Title: rme-2 (EGF-like domain-containing protein) in Caenorhabditis elegans

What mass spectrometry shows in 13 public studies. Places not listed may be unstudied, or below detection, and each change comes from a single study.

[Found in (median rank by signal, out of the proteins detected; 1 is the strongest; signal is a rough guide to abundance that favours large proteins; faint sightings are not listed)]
- whole animal  no. 1500 of 5500 (2 studies, 1200 to 1800)
- gonad  no. 1000 of 2500 (1 study)
- whole body  no. 1600 of 5100 (2 studies)
- young adult  no. 2600 of 5400 (1 study)
- whole organism  no. 2500 of 4500 (5 studies, 1300 to 2800)

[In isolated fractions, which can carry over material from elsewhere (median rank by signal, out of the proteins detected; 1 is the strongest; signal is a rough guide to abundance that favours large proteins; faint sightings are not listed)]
- whole animal, polysomes  no. 690 of 2900 (1 study)

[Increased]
- day 6 vs day 0, wild type — insoluble protein aggregates from Caenorhabditis elegans — 1.8× (n=3)
- cisplatin (300 ug/ml, 6 h) vs untreated — 1-day-old adult Caenorhabditis elegans wild-type worms — 1.8× (n=4)
- cisplatin (300 ug/ml, 6 h) vs untreated, in sek-1 mutants — 1-day-old adult Caenorhabditis elegans sek-1 mutant worms — 1.4× (n=4)

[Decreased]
- tif-1A RNAi vs control RNAi at adult day 12 — whole adult Caenorhabditis elegans worms fed E. coli HT115 — 2.1× (n=5)
- ncl-1 RNAi vs control RNAi at adult day 2 — whole adult Caenorhabditis elegans worms fed E. coli HT115 — 1.5× (n=5)
- 200 µg/mL silica nanoparticles vs water mock control — whole 4-day-old adult Caenorhabditis elegans EG1285 unc-47p::GFP GABAergic reporter worms — 1.8× (n=6)

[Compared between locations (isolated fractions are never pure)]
- gonad vs intestine, tissue pooled from five worms — Caenorhabditis elegans — 21× higher (n=4)